Title: Caenorhabditis elegans copb-2 (Probable coatomer subunit beta')

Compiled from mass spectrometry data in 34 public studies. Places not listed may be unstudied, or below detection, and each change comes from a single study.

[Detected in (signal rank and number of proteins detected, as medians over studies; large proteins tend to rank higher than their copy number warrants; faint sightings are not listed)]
- whole animal — no. 310 of 4300 (5 studies, 280 to 380)
- embryo — no. 210 of 1900 (1 study)
- larva — no. 330 of 3300 (1 study)
- young adult — no. 320 of 3000 (4 studies, 58 to 410)
- whole body — no. 460 of 4900 (10 studies, middle half 390 to 700)
- whole organism — no. 470 of 4100 (6 studies, 400 to 640)
- dauer larva — no. 410 of 3100 (1 study)
- whole worm — no. 290 of 1400 (1 study)
- L4 larva — no. 570 of 3800 (2 studies, 490 to 650)
- intestine — no. 430 of 2100 (1 study)
- gonad — no. 550 of 2500 (1 study)
- gravid adult — no. 680 of 3400 (1 study)
- adult worm — no. 680 of 2100 (1 study)

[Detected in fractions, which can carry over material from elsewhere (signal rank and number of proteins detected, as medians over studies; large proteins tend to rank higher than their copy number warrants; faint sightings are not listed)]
- whole animal, insoluble fraction — no. 240 of 3900 (1 study)
- whole-animal lysate, insoluble fraction — no. 280 of 2700 (1 study)
- whole animal, polysomes — no. 380 of 2900 (1 study)
- whole-animal lysate, soluble fraction — no. 470 of 4000 (1 study)
- L4 larva, mitochondria — no. 600 of 5900 (1 study)

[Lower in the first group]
- whole day 5 adult Caenorhabditis elegans worms | rpn-6 RNAi vs empty vector RNAi | 1.9× (n=3)

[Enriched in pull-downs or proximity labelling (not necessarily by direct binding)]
- immunoprecipitates from wild-type Caenorhabditis elegans at day 5 of adulthood | anti-Lys48-linked polyubiquitin IP vs anti-FLAG control IP | quantified only in K48 polyUb IP (n=3)
- GFP-Trap pull-downs from Caenorhabditis elegans | GCN-1 pull-down vs N2 control | 5.8× (n=3)